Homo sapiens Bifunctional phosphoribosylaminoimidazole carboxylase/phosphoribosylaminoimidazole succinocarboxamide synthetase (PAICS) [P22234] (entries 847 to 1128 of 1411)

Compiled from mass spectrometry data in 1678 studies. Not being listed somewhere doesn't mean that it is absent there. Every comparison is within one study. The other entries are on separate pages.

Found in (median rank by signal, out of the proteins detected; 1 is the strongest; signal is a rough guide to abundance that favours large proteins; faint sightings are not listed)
- left ventricle myocardium | #1200 of 2700 (2 studies, 840 to 1500)
- bronchoalveolar lavage fluid | #990 of 1900 (2 studies, 820 to 1200)
- gastric tumor tissue immune cells | #920 of 1600 (1 study)
- CHME3 cells | #1400 of 3800 (1 study)
- endometrial stromal cells | #810 of 1300 (1 study)
- myocardium | #1200 of 2800 (1 study)
- drain fluid | #900 of 1500 (1 study)
- nasal epithelium ALI culture (Homo sapiens with Severe acute respiratory syndrome coronavirus 2) | #1500 of 4300 (1 study)
- monocyte-derived dendritic cells | #1100 of 2100 (1 study)
- nasal epithelium ALI culture | #1500 of 4300 (1 study)
- heart | #1400 of 3500 (4 studies, 850 to 2000)
- placental villi | #1400 of 3200 (1 study)
- surgical drain fluid | #980 of 1700 (1 study)
- skin mast cells | #1300 of 2900 (1 study)
- dermis | #1200 of 2500 (2 studies, 1100 to 1400)
- 1411H cells | #1100 of 2100 (1 study)
- nasal secretions | #920 of 1400 (1 study)
- glioblastoma primary cells | #1400 of 3200 (1 study)
- tubulointerstitium | #890 of 1300 (1 study)
- HSC-6 cells | #1400 of 3200 (1 study)
- interventricular septum | #1800 of 5400 (1 study)
- olfactory mucosa | #1500 of 3300 (1 study)
- gastric tumor stroma | #1000 of 1500 (1 study)
- intervertebral disc | #960 of 1400 (1 study)
- kidney tubules | #1800 of 5000 (1 study)
- HFF cells infected with parasites (Toxoplasma gondii with Homo sapiens) | #1700 of 4000 (1 study)
- intestine | #1300 of 2400 (2 studies, 1200 to 1500)
- sputum | #1300 of 2200 (2 studies, 950 to 1600)
- circulating osteoprogenitor cells | #1500 of 2900 (1 study)
- bile duct | #1900 of 4600 (1 study)
- visceral adipose tissue | #1300 of 2000 (2 studies, 1000 to 1500)
- mural thrombus | #1200 of 1700 (1 study)
- middle temporal gyrus | #1600 of 3200 (1 study)
- intracellular in epithelial cells (Pseudomonas aeruginosa with Homo sapiens) | #1800 of 4200 (1 study)
- sensorimotor cortex | #1700 of 3200 (1 study)
- exocrine pancreas parenchyma | #1500 of 2500 (1 study)
- mitral valve | #1600 of 3000 (1 study)
- BJ fibroblasts | #1500 of 2500 (1 study)
- B cells | #1600 of 2900 (3 studies, 920 to 3200)
- infected red blood cells (Plasmodium falciparum with Homo sapiens) | #1300 of 1900 (1 study)
- N/TERT-1 keratinocytes | #2600 of 6900 (1 study)
- infrarenal aorta | #1500 of 2300 (1 study)
- skeletal muscle fibers | #1500 of 2200 (3 studies, 880 to 1500)
- cultured adipocytes | #2500 of 6000 (1 study)
- occipital artery | #2200 of 4200 (1 study)
- epithelium overlying fibroblastic foci | #1700 of 2500 (1 study)
- soleus muscle | #2400 of 4700 (2 studies, 1200 to 3500)
- SCC-25 cells | #2000 of 3300 (1 study)
- temporal artery | #2300 of 4200 (1 study)
- fibroblasts (Homo sapiens with Human betaherpesvirus 5) | #3300 of 6900 (1 study)

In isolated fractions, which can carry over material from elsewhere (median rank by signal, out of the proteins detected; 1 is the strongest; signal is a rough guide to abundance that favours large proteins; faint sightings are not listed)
- MT-2 cells, culture medium (Homo sapiens with human T-lymphotropic virus 1) | #10 of 830 (1 study)
- HEK293T cells, gel filtration complex fractions | #16 of 1500 (1 study)
- HEK293F cells, cytoplasm | #76 of 5700 (1 study)
- HEK293F cells, cytosol | #65 of 2900 (1 study)
- C-33 A cells, cytoplasm | #73 of 2300 (1 study)
- MDS-L cells, nucleus | #76 of 2400 (1 study)
- HEK293 cells, soluble fraction | #120 of 4300 (1 study)
- naive pluripotent stem cells, chromatin | #160 of 5600 (1 study)
- HEK293T cells, FUS droplets | #110 of 2400 (1 study)
- KG-1a cells, SMA-resistant membranes | #120 of 2700 (1 study)
- MCF7 cells, cytosol | #68 of 810 (1 study)
- IMR-90 cells, soluble fraction | #200 of 7100 (1 study)
- JEG-3 cells, extracellular vesicles (Homo sapiens with Zika virus) | #100 of 1600 (1 study)
- BLaER1 cells, chromatin | #190 of 4800 (1 study)
- BEAS-2B cells, cytoplasm | #180 of 3800 (1 study)
- Jurkat cells, extracellular vesicles | #160 of 3100 (2 studies, 86 to 230)
- MOLM-14 cells, extracellular vesicles | #150 of 2800 (1 study)
- U2OS cells, mitochondrial membranes | #180 of 3600 (1 study)
- MDA-MB-231 cells, cytosol | #190 of 4200 (1 study)
- MDA-MB-231 cells, sheddome supernatant | #130 of 2100 (1 study)
- K562 cells, NP-40-soluble fraction | #220 of 5400 (1 study)
- U2OS cells, mitochondria-enriched membranes | #190 of 3900 (1 study)
- HL-60 cells, SMA-resistant membranes | #120 of 1400 (1 study)
- HCT116 cells, cytoplasm | #170 of 3000 (2 studies, 140 to 210)
- apoptotic bodies, extracellular vesicles | #150 of 2200 (1 study)
- LN-308 cells, culture medium | #110 of 1100 (1 study)
- neuroblastoma xenograft, plasma membrane | #220 of 4300 (1 study)
- fibroblasts, cytosol (Homo sapiens with Murine respirovirus) | #260 of 5900 (1 study)
- fibroblasts, cytosol | #260 of 6100 (1 study)
- kidney organoids, cellular fraction | #220 of 4100 (1 study)
- HD-MB03 cells, nucleus | #160 of 2200 (1 study)
- HEK293T cells, culture medium | #140 of 1600 (1 study)
- induced pluripotent stem cells, culture medium | #140 of 1600 (1 study)
- LNCaP cells, extracellular vesicles | #230 of 3800 (1 study)
- Jurkat cells, SMA-resistant membranes | #140 of 1500 (1 study)
- pancreatic cells, culture medium | #74 of 370 (1 study)
- HCT116 cells, extracellular vesicles | #170 of 1800 (1 study)
- HEK293T cells, microsomes | #320 of 6400 (1 study)
- Brodmann area 39 cortex, sarkosyl-insoluble fraction | #140 of 1200 (1 study)
- NGP cells, plasma membrane | #300 of 5500 (1 study)
- pancreatic cancer cell lines, cell surface | #240 of 3600 (1 study)
- DiFi cells, extracellular nanoparticles | #150 of 1300 (1 study)
- cerebral organoids, extracellular vesicles | #150 of 1300 (1 study)
- LAPC-4 cells, extracellular vesicles | #310 of 5600 (1 study)
- U937 cells, culture medium | #190 of 2100 (1 study)
- MIA PaCa-2 cells, soluble fraction | #190 of 2000 (1 study)
- HEK293 cells, cytosol | #200 of 2200 (2 studies, 100 to 300)
- iPSC-derived motor neurons, synaptosomes | #250 of 3300 (1 study)
- LoVo cells, extracellular vesicles | #190 of 2000 (1 study)
- SiHa cells, cytoplasm | #210 of 2200 (1 study)
- lung cancer cell lines, culture medium | #290 of 4100 (1 study)
- HCT116 cells, culture medium | #220 of 2400 (2 studies, 180 to 260)
- K562 cells, lysosomal insoluble fraction | #270 of 3600 (1 study)
- C91/PL cells, virions (Homo sapiens with Human T-lymphotropic virus 1) | #210 of 2100 (1 study)
- Ewing sarcoma xenograft tumors, plasma membrane (Homo sapiens with Mus musculus) | #200 of 1800 (1 study)
- SK-OV-3 cells, extracellular vesicles | #160 of 1200 (1 study)
- PC-3 cells, extracellular vesicles | #230 of 2300 (2 studies, 200 to 260)
- JEG-3 cells, extracellular vesicles | #190 of 1600 (1 study)
- MEG-01 cells, secretome | #230 of 2300 (1 study)
- primary NK cells, extracellular vesicles | #200 of 1700 (1 study)
- HCT116 cells, membranes | #270 of 3100 (2 studies, 250 to 290)
- HBEC34-KT cells, culture medium | #350 of 5000 (1 study)
- SW480 cells, extracellular vesicles | #200 of 1600 (2 studies, 180 to 220)
- IMR-5 cells, plasma membrane | #340 of 4500 (1 study)
- red blood cells, membranes | #170 of 1100 (1 study)
- MDA-MB-231 cells, membranes | #330 of 4300 (1 study)
- SU-DHL-5 cells, chromatin | #300 of 3400 (1 study)
- Huh7 cells, culture medium | #200 of 1400 (1 study)
- NBL-S cells, plasma membrane | #370 of 4800 (1 study)
- neuroblastoma tumoroids, culture medium | #180 of 1200 (1 study)
- H1975 cells, culture medium | #180 of 1200 (1 study)
- Expi293F cells, extracellular vesicles | #290 of 2900 (1 study)
- HEK293 cells, culture medium | #240 of 1900 (2 studies, 100 to 380)
- spinal cord, synaptoneurosomes | #410 of 5500 (1 study)
- SH-SY5Y cells, plasma membrane | #370 of 4600 (1 study)
- NCI-H358 cells in decellularized lung scaffold, extracellular matrix extract (Homo sapiens with Rattus norvegicus) | #300 of 3000 (1 study)
- SK-N-BE(2)-C cells, plasma membrane | #390 of 4900 (1 study)
- PLB-985 cells, extracellular vesicles (Homo sapiens with Aspergillus fumigatus) | #220 of 1500 (1 study)
- PLB-985 cells, extracellular vesicles | #220 of 1500 (1 study)
- fetal cortex cerebroids, cellular CHAPS-soluble fraction | #300 of 2700 (1 study)
- brain microvascular endothelial cells, culture medium | #240 of 1700 (1 study)
- angular gyrus, sarkosyl-insoluble fraction | #500 of 7500 (1 study)
- 16HBE14o- cells, microvesicles | #360 of 3800 (1 study)
- MCF-7 cells, extracellular vesicles | #270 of 2100 (3 studies, 250 to 690)
- LS1034 cells, culture medium | #440 of 5700 (1 study)
- KM12L4a cells, culture medium | #310 of 2700 (1 study)
- umbilical vein endothelial cells, mitochondria (Homo sapiens with Acinetobacter baumannii) | #300 of 2600 (1 study)
- 16HBE14o- cells, extracellular vesicles | #210 of 1200 (1 study)
- COLO 205 cells, culture medium | #290 of 2200 (1 study)
- breast cancer cell lines, culture medium | #230 of 1500 (1 study)
- COLO 205 cells, extracellular vesicles | #280 of 2100 (1 study)
- glioma cells, extracellular vesicles | #190 of 980 (1 study)
- NALM-6 cells, SMA-resistant membranes | #150 of 580 (1 study)
- SH-SY5Y cells, extracellular neuromelanin-like granules | #270 of 1900 (1 study)
- 16HBE14o- cells, microvesicles (Homo sapiens with Mycobacteroides abscessus) | #430 of 4500 (1 study)
- MM.1S cells, cell surface | #340 of 2900 (1 study)
- DiFi cells, supermeres | #210 of 1100 (2 studies, 190 to 220)
- H522 cells, culture medium | #230 of 1300 (1 study)
- NLF cells, plasma membrane | #420 of 4300 (1 study)
- vascular smooth muscle cells, extracellular vesicles | #400 of 3900 (1 study)
- LoVo cells, culture medium | #300 of 2100 (1 study)
- HEK293T cells, extracellular vesicles | #320 of 2300 (4 studies, 230 to 390)
- glioblastoma cells, culture medium | #320 of 2300 (2 studies, 250 to 380)
- MDA-MB-231 cells, culture medium | #350 of 2800 (2 studies, 330 to 370)
- tumoroids, culture medium | #180 of 760 (1 study)
- Caco-2 cells, culture medium | #300 of 2100 (2 studies, 230 to 380)
- HUVEC, culture medium | #380 of 3100 (1 study)
- brain microvascular endothelial cells, extracellular vesicles (Homo sapiens with Escherichia coli) | #240 of 1200 (1 study)
- H1703 cells, culture medium | #220 of 1100 (1 study)
- white matter, extracellular vesicles | #400 of 3500 (1 study)
- 3D bone model, culture medium | #330 of 2300 (1 study)
- HT-29 cells, extracellular vesicles | #340 of 2300 (1 study)
- iPSC-derived astrocytes, culture medium | #400 of 3100 (1 study)
- RKO cells, culture medium | #330 of 2200 (1 study)
- U2OS cells, nucleus | #390 of 3100 (1 study)
- pancreatic cancer cell lines, culture medium | #390 of 2900 (2 studies, 380 to 390)
- KE-37 cells, centrosomes | #390 of 3000 (1 study)
- induced pluripotent stem cells, mitochondria-enriched membranes | #410 of 3300 (1 study)
- K562 cells, lysosomes | #440 of 3700 (1 study)
- SUIT-2 cells, culture medium | #310 of 1900 (1 study)
- A3.01 cells, extracellular vesicles | #200 of 770 (1 study)
- brain, total lysate | #240 of 1100 (1 study)
- endothelial cells, extracellular vesicles | #240 of 1100 (1 study)
- AC16 cells, extracellular vesicles | #330 of 2000 (1 study)
- 786-O cells, extracellular vesicles | #190 of 690 (1 study)
- colorectal cancer cell lines, culture medium | #480 of 4100 (1 study)
- cardiac progenitor cells, extracellular vesicles | #240 of 1100 (1 study)
- pancreatic cancer cell lines, nucleus | #400 of 2800 (1 study)
- pancreatic ductal adenocarcinoma cells, secretome | #420 of 3100 (1 study)
- iPSC-derived astrocytes, extracellular vesicles (Homo sapiens with JC polyomavirus) | #460 of 3600 (1 study)
- U2OS cells, SDS-insoluble fraction | #240 of 1000 (1 study)
- KU812 cells, RNA-binding proteome | #280 of 1400 (1 study)
- virions (Zaire ebolavirus with Homo sapiens) | #440 of 3300 (1 study)
- cancer-associated fibroblasts, culture medium | #490 of 4100 (1 study)
- REH cells, cell surface | #370 of 2300 (1 study)
- NCI-H358 tumoroids, extracellular matrix extract | #390 of 2500 (1 study)
- HEK293 cells, nucleoplasm | #480 of 3700 (2 studies, 470 to 490)
- blood serum, depleted of abundant proteins | #270 of 1200 (2 studies, 220 to 320)
- HT-29 cells, culture medium | #370 of 2200 (1 study)
- fetal cortex cerebroids, insoluble extracellular matrix fraction | #400 of 2500 (1 study)
- HEK293T cells, lysosomes | #420 of 2700 (1 study)
- L363 cells, cell surface | #440 of 3000 (1 study)
- keratinocytes, integrin adhesion complexes | #310 of 1500 (1 study)
- MIA PaCa-2 cells, culture medium | #410 of 2600 (2 studies, 390 to 440)
- engineered vascular tissue, soluble extract | #740 of 8100 (1 study)
- HNSCC cell lines, culture medium | #450 of 3000 (1 study)
- seminal plasma, extracellular vesicles | #390 of 2200 (1 study)
- iPSC-derived astrocytes, extracellular vesicles | #500 of 3600 (1 study)
- SH-SY5Y cells, mitochondria | #460 of 3000 (1 study)
- myeloma plasma cells, cell surface | #380 of 2000 (1 study)
- H2228 cells, culture medium | #310 of 1300 (1 study)
- iPSC-derived cortical neurons, insoluble fraction | #490 of 3200 (1 study)
- WI-26 fibroblasts, culture medium | #380 of 2000 (1 study)
- PANC-1 cells, extracellular vesicles | #430 of 2500 (1 study)
- MIA PaCa-2 cells, membranes | #410 of 2300 (1 study)
- RL95-2 cells, extracellular vesicles | #330 of 1400 (1 study)
- A431 cells, culture medium | #290 of 1100 (1 study)
- MDA-MB-231 cells, extracellular vesicles | #380 of 1800 (4 studies, 230 to 510)
- PANC-1 cells, culture medium | #420 of 2200 (2 studies, 400 to 450)
- HepG2 cells, culture medium | #300 of 1100 (1 study)
- NCI-H2081 cells, culture medium | #340 of 1400 (1 study)
- colorectal cancer organoids, culture medium | #560 of 3700 (1 study)
- ASC52telo cells, extracellular vesicles | #560 of 3700 (1 study)
- MOLM-13 cells, mitochondria | #420 of 2100 (1 study)
- breast fibroblasts, extracellular vesicles | #400 of 1900 (1 study)
- brain microvascular endothelial cells, extracellular vesicles | #360 of 1500 (3 studies, 300 to 450)
- Man-13 embryonic stem cells, culture medium | #450 of 2300 (1 study)
- foreskin fibroblasts, cytoplasm | #720 of 5900 (1 study)
- trophectoderm stem cells, extracellular vesicles | #450 of 2300 (1 study)
- BEL-1 cells, cell surface | #450 of 2300 (1 study)
- THP-1 cells, culture medium | #420 of 2000 (1 study)
- iPSC-derived cardiac fibroblast matrix, decellularized extracellular matrix | #720 of 5700 (1 study)
- Huh7 cells, cytoplasm | #720 of 5700 (1 study)
- HPDE cells, culture medium | #420 of 2000 (1 study)
- HEK293T cells, mitochondria | #520 of 2800 (2 studies, 450 to 580)
- HIPEC cells, extracellular vesicles (Homo sapiens with Human betaherpesvirus 5) | #460 of 2300 (1 study)
- NB-EBC1 cells, plasma membrane | #690 of 5000 (1 study)
- umbilical vein endothelial cells, mitochondria | #530 of 2900 (1 study)
- SUP-B15 cells, cell surface | #480 of 2300 (1 study)
- kidney organoids, extracellular matrix | #600 of 3500 (1 study)
- AMO-1 cells, cell surface | #520 of 2600 (3 studies, 490 to 740)
- RS4;11 cells, cell surface | #530 of 2600 (1 study)
- HEK293F cells, sucrose cushion pellet | #460 of 2000 (1 study)
- hippocampus, RIPA buffer extract | #660 of 4200 (1 study)
- Caco-2 cells, extracellular vesicles | #420 of 1700 (1 study)
- HS-5 cells, culture medium | #450 of 1900 (1 study)
- fibroblasts, culture medium | #380 of 1300 (1 study)
- RPMI 8226 cells, cell surface | #560 of 2900 (2 studies, 530 to 590)
- blood plasma, depleted of abundant proteins | #580 of 3100 (2 studies, 270 to 890)
- TOM-1 cells, cell surface | #500 of 2300 (1 study)
- stomach, ultrafiltrate below 10 kDa | #430 of 1700 (1 study)
- hippocampus, lysis buffer extract | #700 of 4300 (1 study)
- BEAS-2B cells, nucleus | #640 of 3600 (1 study)
- neutrophils, cytosol | #420 of 1500 (1 study)
- SEM cells, cell surface | #530 of 2400 (1 study)
- HIPEC cells, extracellular vesicles | #520 of 2200 (1 study)
- MCF10A cells, extracellular vesicles | #430 of 1500 (2 studies, 270 to 580)
- KOPN-8 cells, cell surface | #520 of 2100 (1 study)
- BV-173 cells, cell surface | #590 of 2500 (1 study)
- dental pulp stem cells, culture medium | #570 of 2300 (1 study)
- Kelly cells, plasma membrane | #700 of 3400 (1 study)
- HCT116 cells, nucleus | #770 of 4100 (2 studies, 240 to 1300)
- EBV B lymphoblastoid cells, cell surface | #640 of 2700 (1 study)
- cerebral cortex, synaptoneurosomes | #900 of 5400 (1 study)
- HEK293 cells, mitochondria | #690 of 3100 (6 studies, 460 to 950)
- K562 cells, mitochondria insoluble fraction | #640 of 2700 (1 study)
- MDA-MB-468 cells, culture medium | #610 of 2400 (1 study)
- HEK293F cells, nucleus | #900 of 5100 (1 study)
- liver, RIPA-soluble fraction | #590 of 2200 (1 study)
- NCCIT cells, membranes | #740 of 3400 (1 study)
- A549 cells, late endosomes (Homo sapiens with Influenza A virus) | #1100 of 7200 (1 study)
- virions (Human betaherpesvirus 5 with Homo sapiens) | #680 of 2800 (1 study)
- H1299 cells, nuclear inclusions | #760 of 3300 (1 study)
- HEK293 cells, polysome fractions 11-20 | #640 of 2300 (1 study)
- A549 cells, early endosomes (Homo sapiens with Influenza A virus) | #1200 of 7400 (1 study)
- HCT116 cells, mitochondria | #710 of 2700 (1 study)
- SW480 cells, culture medium | #820 of 3700 (2 studies, 310 to 1300)
- fibroblasts, mitochondria-enriched membranes | #760 of 3100 (1 study)
- SH-SY5Y cells, cell surface | #670 of 2300 (1 study)
- myotubes, culture medium | #710 of 2500 (1 study)
- ARH-77 cells, cell surface | #710 of 2500 (1 study)
- KBM-7 cells, chromatin | #810 of 3200 (1 study)
- HEK293 cells, polysome fractions 9-10 | #790 of 2900 (1 study)
- SK-N-AS cells, plasma membrane | #990 of 4400 (1 study)
- T128 cells, cell surface | #800 of 2800 (1 study)
- plasma cells, cell surface | #900 of 3500 (1 study)
- HAP1 cells, mitochondria | #800 of 2700 (1 study)
- PNT2 cells, membranes | #900 of 3000 (1 study)
- RPE1 cells, chromatin | #1100 of 4600 (1 study)
- engineered vascular tissue, ECM-enriched extract (guanidine) | #1500 of 7800 (1 study)
- MDA-MB-231 cells, nucleus | #1100 of 4600 (1 study)
- fibroblasts, organelles (Homo sapiens with Murine respirovirus) | #1400 of 6700 (1 study)